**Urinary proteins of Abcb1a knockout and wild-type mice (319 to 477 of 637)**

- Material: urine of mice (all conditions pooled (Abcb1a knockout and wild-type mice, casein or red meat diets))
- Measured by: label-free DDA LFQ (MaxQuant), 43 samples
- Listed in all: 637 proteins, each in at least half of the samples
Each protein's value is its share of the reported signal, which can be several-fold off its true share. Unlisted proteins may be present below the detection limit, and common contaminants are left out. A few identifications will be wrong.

{"Symbol": "Vstm2a", "Description": "V-set and transmembrane domain-containing protein 2A", "Share (ppm)": 99, "Detected in": "42/43"}
{"Symbol": "Gc", "Description": "Vitamin D-binding protein", "Share (ppm)": 99, "Detected in": "39/43"}
{"Symbol": "Sftpb", "Description": "Pulmonary surfactant-associated protein B", "Share (ppm)": 99, "Detected in": "27/43"}
{"Symbol": "Gdi2", "Description": "Rab GDP dissociation inhibitor beta", "Share (ppm)": 99, "Detected in": "40/43"}
{"Symbol": "Igkv9-120", "Description": "Immunoglobulin kappa chain variable 9-120", "Share (ppm)": 99, "Detected in": "24/43"}
{"Symbol": "Myo1c", "Description": "Unconventional myosin-Ic", "Share (ppm)": 96, "Detected in": "39/43"}
{"Symbol": "Pm20d1", "Description": "N-fatty-acyl-amino acid synthase/hydrolase PM20D1", "Share (ppm)": 96, "Detected in": "40/43"}
{"Symbol": "Khk", "Description": "Ketohexokinase", "Share (ppm)": 92, "Detected in": "39/43"}
{"Symbol": "Atp6v1g1", "Description": "V-type proton ATPase subunit G 1", "Share (ppm)": 92, "Detected in": "41/43"}
{"Symbol": "Aoah", "Description": "Acyloxyacyl hydrolase", "Share (ppm)": 91, "Detected in": "40/43"}
{"Symbol": "P18528", "Description": "Ig heavy chain V region 6.96", "Share (ppm)": 90, "Detected in": "33/43"}
{"Symbol": "Sdcbp", "Description": "Syntenin-1", "Share (ppm)": 90, "Detected in": "41/43"}
{"Symbol": "Npc2", "Description": "NPC intracellular cholesterol transporter 2", "Share (ppm)": 89, "Detected in": "39/43"}
{"Symbol": "Dchs2", "Description": "Dachsous cadherin related 2", "Share (ppm)": 88, "Detected in": "38/43"}
{"Symbol": "Mylk", "Description": "Myosin light chain kinase, smooth muscle", "Share (ppm)": 87, "Detected in": "40/43"}
{"Symbol": "Gapdh", "Description": "Glyceraldehyde-3-phosphate dehydrogenase", "Share (ppm)": 87, "Detected in": "38/43"}
{"Symbol": "Igkv1-133", "Description": "Immunoglobulin kappa variable 1-133", "Share (ppm)": 87, "Detected in": "24/43"}
{"Symbol": "Pck1", "Description": "Phosphoenolpyruvate carboxykinase, cytosolic [GTP]", "Share (ppm)": 87, "Detected in": "42/43"}
{"Symbol": "Guca2b", "Description": "Guanylate cyclase activator 2B", "Share (ppm)": 85, "Detected in": "41/43"}
{"Symbol": "Mgam", "Description": "Sucrase-isomaltase, intestinal", "Share (ppm)": 84, "Detected in": "40/43"}
{"Symbol": "Igkv13-84", "Description": "Immunoglobulin kappa chain variable 13-84", "Share (ppm)": 84, "Detected in": "23/43"}
{"Symbol": "Pla1a", "Description": "Phospholipase A1 member A", "Share (ppm)": 84, "Detected in": "43/43"}
{"Symbol": "Atp6v1e1", "Description": "V-type proton ATPase subunit E 1", "Share (ppm)": 84, "Detected in": "42/43"}
{"Symbol": "Ywhae", "Description": "14-3-3 protein epsilon", "Share (ppm)": 84, "Detected in": "40/43"}
{"Symbol": "Serpina1d", "Description": "Alpha-1-antitrypsin 1-4", "Share (ppm)": 83, "Detected in": "26/43"}
{"Symbol": "Bpifb9a", "Description": "Vomeromodulin", "Share (ppm)": 83, "Detected in": "37/43"}
{"Symbol": "S100a8", "Description": "Protein S100-A8", "Share (ppm)": 83, "Detected in": "28/43"}
{"Symbol": "Sdc4", "Description": "Syndecan-4", "Share (ppm)": 83, "Detected in": "39/43"}
{"Symbol": "Slc5a1", "Description": "Sodium/glucose cotransporter 1", "Share (ppm)": 83, "Detected in": "35/43"}
{"Symbol": "Cdh16", "Description": "Cadherin-16", "Share (ppm)": 82, "Detected in": "37/43"}
{"Symbol": "Cyb5b", "Description": "Cytochrome b5 type B", "Share (ppm)": 82, "Detected in": "38/43"}
{"Symbol": "Rhoa/Rhoc", "Description": "Transforming protein RhoA", "Share (ppm)": 81, "Detected in": "38/43"}
{"Symbol": "Calm1", "Description": "Calmodulin", "Share (ppm)": 81, "Detected in": "37/43"}
{"Symbol": "Samm50", "Description": "Sorting and assembly machinery component 50 homolog", "Share (ppm)": 81, "Detected in": "41/43"}
{"Symbol": "Ptgr2", "Description": "Prostaglandin reductase 2", "Share (ppm)": 80, "Detected in": "34/43"}
{"Symbol": "Ly6c1", "Description": "Lymphocyte antigen 6C1", "Share (ppm)": 80, "Detected in": "28/43"}
{"Symbol": "Chil3", "Description": "Chitinase-like protein 3", "Share (ppm)": 80, "Detected in": "28/43"}
{"Symbol": "Neu1", "Description": "Sialidase-1", "Share (ppm)": 79, "Detected in": "40/43"}
{"Symbol": "Fetub", "Description": "Fetuin-B", "Share (ppm)": 79, "Detected in": "42/43"}
{"Symbol": "Sdf4", "Description": "45 kDa calcium-binding protein", "Share (ppm)": 79, "Detected in": "35/43"}
{"Symbol": "Iglc3/Iglc2", "Description": "Ig lambda-3 chain C region", "Share (ppm)": 78, "Detected in": "23/43"}
{"Symbol": "Sirpb1a", "Description": "Tyrosine-protein phosphatase non-receptor type substrate 1", "Share (ppm)": 77, "Detected in": "34/43"}
{"Symbol": "Mien1", "Description": "Migration and invasion enhancer 1", "Share (ppm)": 77, "Detected in": "37/43"}
{"Symbol": "App", "Description": "Amyloid-beta precursor protein", "Share (ppm)": 76, "Detected in": "39/43"}
{"Symbol": "Gsta1/Gsta2", "Description": "Glutathione S-transferase A1", "Share (ppm)": 75, "Detected in": "33/43"}
{"Symbol": "Eps8", "Description": "Epidermal growth factor receptor kinase substrate 8", "Share (ppm)": 73, "Detected in": "34/43"}
{"Symbol": "Tkfc", "Description": "Triokinase/FMN cyclase", "Share (ppm)": 73, "Detected in": "38/43"}
{"Symbol": "Slc15a2", "Description": "Solute carrier family 15 member 2", "Share (ppm)": 73, "Detected in": "38/43"}
{"Symbol": "Csad", "Description": "Cysteine sulfinic acid decarboxylase", "Share (ppm)": 72, "Detected in": "42/43"}
{"Symbol": "Anxa7", "Description": "Annexin A7", "Share (ppm)": 72, "Detected in": "35/43"}
{"Symbol": "Prdx6", "Description": "Peroxiredoxin-6", "Share (ppm)": 71, "Detected in": "36/43"}
{"Symbol": "Pzp", "Description": "Pregnancy zone protein", "Share (ppm)": 71, "Detected in": "40/43"}
{"Symbol": "Csf1", "Description": "Macrophage colony-stimulating factor 1", "Share (ppm)": 71, "Detected in": "40/43"}
{"Symbol": "Ppt1", "Description": "Palmitoyl-protein thioesterase 1", "Share (ppm)": 71, "Detected in": "32/43"}
{"Symbol": "Dpep1", "Description": "Dipeptidase 1", "Share (ppm)": 70, "Detected in": "40/43"}
{"Symbol": "Col4a2", "Description": "Collagen alpha-2(IV) chain", "Share (ppm)": 70, "Detected in": "37/43"}
{"Symbol": "Fuca1", "Description": "Tissue alpha-L-fucosidase", "Share (ppm)": 69, "Detected in": "39/43"}
{"Symbol": "Actn4", "Description": "Alpha-actinin-4", "Share (ppm)": 69, "Detected in": "41/43"}
{"Symbol": "Ggh", "Description": "Gamma-glutamyl hydrolase", "Share (ppm)": 69, "Detected in": "42/43"}
{"Symbol": "Col6a3", "Description": "Collagen alpha-3(VI) chain", "Share (ppm)": 69, "Detected in": "38/43"}
{"Symbol": "Ca15", "Description": "Carbonic anhydrase 15", "Share (ppm)": 68, "Detected in": "37/43"}
{"Symbol": "Myl6", "Description": "Myosin light polypeptide 6", "Share (ppm)": 67, "Detected in": "41/43"}
{"Symbol": "Flnc", "Description": "Filamin-C", "Share (ppm)": 66, "Detected in": "34/43"}
{"Symbol": "Serpina6", "Description": "Corticosteroid-binding globulin", "Share (ppm)": 66, "Detected in": "37/43"}
{"Symbol": "Fzd4", "Description": "Frizzled-4", "Share (ppm)": 66, "Detected in": "34/43"}
{"Symbol": "Gpd1", "Description": "Glycerol-3-phosphate dehydrogenase [NAD(+)], cytoplasmic", "Share (ppm)": 64, "Detected in": "37/43"}
{"Symbol": "Slc12a3", "Description": "Solute carrier family 12 member 3", "Share (ppm)": 64, "Detected in": "40/43"}
{"Symbol": "Sppl2a", "Description": "Signal peptide peptidase-like 2A", "Share (ppm)": 64, "Detected in": "34/43"}
{"Symbol": "Aldh1l1", "Description": "Cytosolic 10-formyltetrahydrofolate dehydrogenase", "Share (ppm)": 64, "Detected in": "43/43"}
{"Symbol": "Eif6", "Description": "Eukaryotic translation initiation factor 6", "Share (ppm)": 63, "Detected in": "38/43"}
{"Symbol": "Proz", "Description": "Vitamin K-dependent protein Z", "Share (ppm)": 62, "Detected in": "32/43"}
{"Symbol": "Lap3", "Description": "Cytosol aminopeptidase", "Share (ppm)": 62, "Detected in": "38/43"}
{"Symbol": "Enpp5", "Description": "Ectonucleotide pyrophosphatase/phosphodiesterase family member 5", "Share (ppm)": 62, "Detected in": "34/43"}
{"Symbol": "Serpinc1", "Description": "Antithrombin-III", "Share (ppm)": 62, "Detected in": "42/43"}
{"Symbol": "Igkv5-39", "Description": "Immunoglobulin kappa variable 5-39", "Share (ppm)": 62, "Detected in": "25/43"}
{"Symbol": "Tcn2", "Description": "Transcobalamin-2", "Share (ppm)": 62, "Detected in": "34/43"}
{"Symbol": "Fam151a", "Description": "Protein FAM151A", "Share (ppm)": 61, "Detected in": "41/43"}
{"Symbol": "Mup19", "Description": "Major urinary protein 19", "Share (ppm)": 60, "Detected in": "31/43"}
{"Symbol": "Leg1", "Description": "Protein LEG1 homolog", "Share (ppm)": 60, "Detected in": "33/43"}
{"Symbol": "Amn", "Description": "Protein amnionless", "Share (ppm)": 60, "Detected in": "38/43"}
{"Symbol": "Bsg", "Description": "Basigin", "Share (ppm)": 60, "Detected in": "41/43"}
{"Symbol": "Faxc", "Description": "Failed axon connections homolog", "Share (ppm)": 59, "Detected in": "31/43"}
{"Symbol": "Idh2", "Description": "Isocitrate dehydrogenase [NADP], mitochondrial", "Share (ppm)": 59, "Detected in": "34/43"}
{"Symbol": "Lgmn", "Description": "Legumain", "Share (ppm)": 59, "Detected in": "37/43"}
{"Symbol": "Sri", "Description": "Sorcin", "Share (ppm)": 59, "Detected in": "37/43"}
{"Symbol": "Anxa1", "Description": "Annexin A1", "Share (ppm)": 57, "Detected in": "39/43"}
{"Symbol": "Scgb1b2", "Description": "ABPA2", "Share (ppm)": 57, "Detected in": "30/43"}
{"Symbol": "Slc4a4", "Description": "Electrogenic sodium bicarbonate cotransporter 1", "Share (ppm)": 56, "Detected in": "34/43"}
{"Symbol": "Pkm", "Description": "Pyruvate kinase PKM", "Share (ppm)": 56, "Detected in": "41/43"}
{"Symbol": "Fuca2", "Description": "Plasma alpha-L-fucosidase", "Share (ppm)": 56, "Detected in": "39/43"}
{"Symbol": "Ceacam19", "Description": "CEA cell adhesion molecule 19", "Share (ppm)": 55, "Detected in": "40/43"}
{"Symbol": "Dstn", "Description": "Destrin", "Share (ppm)": 55, "Detected in": "38/43"}
{"Symbol": "Gp6", "Description": "Platelet glycoprotein VI", "Share (ppm)": 55, "Detected in": "38/43"}
{"Symbol": "Manba", "Description": "Beta-mannosidase", "Share (ppm)": 55, "Detected in": "36/43"}
{"Symbol": "Egfr", "Description": "Epidermal growth factor receptor", "Share (ppm)": 54, "Detected in": "42/43"}
{"Symbol": "Cda", "Description": "Cytidine deaminase", "Share (ppm)": 53, "Detected in": "39/43"}
{"Symbol": "Gk", "Description": "Glycerol kinase", "Share (ppm)": 53, "Detected in": "38/43"}
{"Symbol": "Clic5", "Description": "Chloride intracellular channel protein 5", "Share (ppm)": 53, "Detected in": "36/43"}
{"Symbol": "Mxra8", "Description": "Matrix remodeling-associated protein 8", "Share (ppm)": 53, "Detected in": "35/43"}
{"Symbol": "P01666", "Description": "Ig kappa chain V-III region PC 7183", "Share (ppm)": 52, "Detected in": "31/43"}
{"Symbol": "Alpl", "Description": "Alkaline phosphatase, tissue-nonspecific isozyme", "Share (ppm)": 52, "Detected in": "36/43"}
{"Symbol": "Wfdc2", "Description": "WAP four-disulfide core domain protein 2", "Share (ppm)": 51, "Detected in": "33/43"}
{"Symbol": "Spink1", "Description": "Serine protease inhibitor Kazal-type 1", "Share (ppm)": 51, "Detected in": "33/43"}
{"Symbol": "Prdx3", "Description": "Thioredoxin-dependent peroxide reductase, mitochondrial", "Share (ppm)": 51, "Detected in": "35/43"}
{"Symbol": "Gm5938", "Description": "Predicted gene 5938", "Share (ppm)": 51, "Detected in": "34/43"}
{"Symbol": "Cpne3", "Description": "Copine-3", "Share (ppm)": 50, "Detected in": "39/43"}
{"Symbol": "Ahcy", "Description": "Adenosylhomocysteinase", "Share (ppm)": 50, "Detected in": "40/43"}
{"Symbol": "Igkv4-63", "Description": "Immunoglobulin kappa variable 4-63", "Share (ppm)": 50, "Detected in": "22/43"}
{"Symbol": "Ist1", "Description": "IST1 homolog", "Share (ppm)": 49, "Detected in": "36/43"}
{"Symbol": "Lman2", "Description": "Vesicular integral-membrane protein VIP36", "Share (ppm)": 49, "Detected in": "33/43"}
{"Symbol": "Col15a1", "Description": "Collagen alpha-1(XV) chain", "Share (ppm)": 48, "Detected in": "36/43"}
{"Symbol": "Ceacam1", "Description": "Cell adhesion molecule CEACAM1", "Share (ppm)": 48, "Detected in": "33/43"}
{"Symbol": "Gpc1", "Description": "Glypican-1", "Share (ppm)": 48, "Detected in": "36/43"}
{"Symbol": "Gng12", "Description": "Guanine nucleotide-binding protein G(I)/G(S)/G(O) subunit gamma-12", "Share (ppm)": 47, "Detected in": "34/43"}
{"Symbol": "Cntfr", "Description": "Ciliary neurotrophic factor receptor subunit alpha", "Share (ppm)": 47, "Detected in": "39/43"}
{"Symbol": "Adgrf5", "Description": "Adhesion G protein-coupled receptor F5", "Share (ppm)": 47, "Detected in": "38/43"}
{"Symbol": "Slc44a4", "Description": "Choline transporter-like protein 4", "Share (ppm)": 47, "Detected in": "41/43"}
{"Symbol": "Ehhadh", "Description": "Peroxisomal bifunctional enzyme", "Share (ppm)": 47, "Detected in": "35/43"}
{"Symbol": "H2bu2/Hist1h2bp/H2bc12/…", "Description": "H2B.U histone 2", "Share (ppm)": 47, "Detected in": "34/43"}
{"Symbol": "Apoa4", "Description": "Apolipoprotein A-IV", "Share (ppm)": 47, "Detected in": "41/43"}
{"Symbol": "Acp2", "Description": "Lysosomal acid phosphatase", "Share (ppm)": 46, "Detected in": "36/43"}
{"Symbol": "Rab5c/Rab5a/Rab5b", "Description": "Ras-related protein Rab-5C", "Share (ppm)": 46, "Detected in": "37/43"}
{"Symbol": "Echs1", "Description": "Enoyl-CoA hydratase, mitochondrial", "Share (ppm)": 46, "Detected in": "30/43"}
{"Symbol": "Msra", "Description": "Mitochondrial peptide methionine sulfoxide reductase", "Share (ppm)": 46, "Detected in": "32/43"}
{"Symbol": "Dmp1", "Description": "Dentin matrix acidic phosphoprotein 1", "Share (ppm)": 45, "Detected in": "37/43"}
{"Symbol": "Pgc", "Description": "Gastricsin", "Share (ppm)": 45, "Detected in": "24/43"}
{"Symbol": "Enpp3", "Description": "Ectonucleotide pyrophosphatase/phosphodiesterase family member 3", "Share (ppm)": 45, "Detected in": "40/43"}
{"Symbol": "Slc3a2", "Description": "Amino acid transporter heavy chain SLC3A2", "Share (ppm)": 44, "Detected in": "38/43"}
{"Symbol": "Col4a1", "Description": "Collagen alpha-1(IV) chain", "Share (ppm)": 43, "Detected in": "36/43"}
{"Symbol": "Papss2", "Description": "Bifunctional 3'-phosphoadenosine 5'-phosphosulfate synthase 2", "Share (ppm)": 42, "Detected in": "42/43"}
{"Symbol": "Galns", "Description": "N-acetylgalactosamine-6-sulfatase", "Share (ppm)": 42, "Detected in": "39/43"}
{"Symbol": "Park7", "Description": "Parkinson disease protein 7 homolog", "Share (ppm)": 42, "Detected in": "37/43"}
{"Symbol": "Txndc17", "Description": "Thioredoxin domain-containing protein 17", "Share (ppm)": 42, "Detected in": "37/43"}
{"Symbol": "Tnc", "Description": "Tenascin", "Share (ppm)": 41, "Detected in": "33/43"}
{"Symbol": "Atp6v0a4", "Description": "V-type proton ATPase 116 kDa subunit a 4", "Share (ppm)": 41, "Detected in": "37/43"}
{"Symbol": "Madcam1", "Description": "Mucosal addressin cell adhesion molecule 1", "Share (ppm)": 41, "Detected in": "30/43"}
{"Symbol": "Cpb1", "Description": "Carboxypeptidase B", "Share (ppm)": 41, "Detected in": "40/43"}
{"Symbol": "Cd200", "Description": "OX-2 membrane glycoprotein", "Share (ppm)": 41, "Detected in": "37/43"}
{"Symbol": "Ighg2b", "Description": "Immunoglobulin heavy constant gamma 2B", "Share (ppm)": 40, "Detected in": "24/43"}
{"Symbol": "Slc5a6", "Description": "Sodium-dependent multivitamin transporter", "Share (ppm)": 40, "Detected in": "29/43"}
{"Symbol": "Hpcal1", "Description": "Hippocalcin-like protein 1", "Share (ppm)": 39, "Detected in": "34/43"}
{"Symbol": "Pcbd1", "Description": "Pterin-4-alpha-carbinolamine dehydratase", "Share (ppm)": 39, "Detected in": "34/43"}
{"Symbol": "Serpinb3a", "Description": "Serine (or cysteine) peptidase inhibitor, clade B (ovalbumin), member 3A", "Share (ppm)": 39, "Detected in": "28/43"}
{"Symbol": "Lifr", "Description": "Leukemia inhibitory factor receptor", "Share (ppm)": 38, "Detected in": "39/43"}
{"Symbol": "Pfn1", "Description": "Profilin-1", "Share (ppm)": 38, "Detected in": "38/43"}
{"Symbol": "Aldh9a1", "Description": "4-trimethylaminobutyraldehyde dehydrogenase", "Share (ppm)": 38, "Detected in": "38/43"}
{"Symbol": "Slc34a1", "Description": "Sodium-dependent phosphate transport protein 2A", "Share (ppm)": 38, "Detected in": "40/43"}
{"Symbol": "Pls1", "Description": "Plastin-1", "Share (ppm)": 38, "Detected in": "41/43"}
{"Symbol": "Gnb2", "Description": "Guanine nucleotide-binding protein G(I)/G(S)/G(T) subunit beta-2", "Share (ppm)": 37, "Detected in": "32/43"}
{"Symbol": "Gstt2", "Description": "Glutathione S-transferase theta-2", "Share (ppm)": 37, "Detected in": "35/43"}
{"Symbol": "Gss", "Description": "Glutathione synthetase", "Share (ppm)": 36, "Detected in": "39/43"}
{"Symbol": "Apom", "Description": "Apolipoprotein M", "Share (ppm)": 36, "Detected in": "26/43"}
{"Symbol": "Tmigd1", "Description": "Transmembrane and immunoglobulin domain-containing protein 1", "Share (ppm)": 36, "Detected in": "27/43"}
{"Symbol": "Hpn", "Description": "Serine protease hepsin", "Share (ppm)": 35, "Detected in": "35/43"}
{"Symbol": "Rab8a", "Description": "Ras-related protein Rab-8A", "Share (ppm)": 35, "Detected in": "41/43"}
{"Symbol": "Myo9b", "Description": "Unconventional myosin-IXb", "Share (ppm)": 35, "Detected in": "24/43"}
{"Symbol": "Cd248", "Description": "Endosialin", "Share (ppm)": 35, "Detected in": "31/43"}
{"Symbol": "Stxbp2", "Description": "Syntaxin-binding protein 2", "Share (ppm)": 35, "Detected in": "32/43"}
{"Symbol": "Suox", "Description": "Sulfite oxidase, mitochondrial", "Share (ppm)": 34, "Detected in": "38/43"}